**Syt2, Synaptotagmin-2, Rattus norvegicus**

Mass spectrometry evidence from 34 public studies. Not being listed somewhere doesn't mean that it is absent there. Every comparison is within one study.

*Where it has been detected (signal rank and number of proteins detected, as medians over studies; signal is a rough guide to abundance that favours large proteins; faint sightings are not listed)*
  cerebellum molecular layer; #150 of 5100 (1 study)
  spinal cord; #260 of 5500 (4 studies, 110 to 400)
  cerebellar white matter; #350 of 4900 (1 study)
  spinal dorsal horn; #210 of 1700 (1 study)
  brain; #610 of 3200 (9 studies, middle half 430 to 1200)
  neocortex; #830 of 3300 (1 study)
  lateral septum; #930 of 3800 (1 study)
  medial prefrontal cortex; #1300 of 4500 (1 study)
  nucleus accumbens; #1500 of 5900 (2 studies, 1400 to 1600)
  neurointermediate lobe of pituitary; #1800 of 7400 (2 studies, 1400 to 2100)
  trigeminal ganglion; #1500 of 4800 (1 study)
  hippocampus; #1700 of 4600 (8 studies, middle half 940 to 2100)
  frontal cortex; #2000 of 5800 (2 studies, 1600 to 2400)
  cerebral cortex; #1800 of 3900 (1 study)
  medial amygdala; #2300 of 4500 (1 study)

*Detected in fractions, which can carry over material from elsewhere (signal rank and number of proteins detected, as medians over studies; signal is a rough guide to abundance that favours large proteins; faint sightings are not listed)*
  brain, synaptic vesicles; #29 of 2300 (2 studies, 14 to 44)
  frontal cortex, synaptosomes; #1900 of 6700 (1 study)

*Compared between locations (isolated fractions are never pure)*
  synaptic vesicle fraction vs synaptosome fraction, in Rattus norvegicus brain: 18-fold higher (n=3)
  brain vs liver, in Rattus norvegicus: quantified only in brain (n=3)
  liver vs brain, in Rattus norvegicus: quantified only in brain (n=8, technical repeats)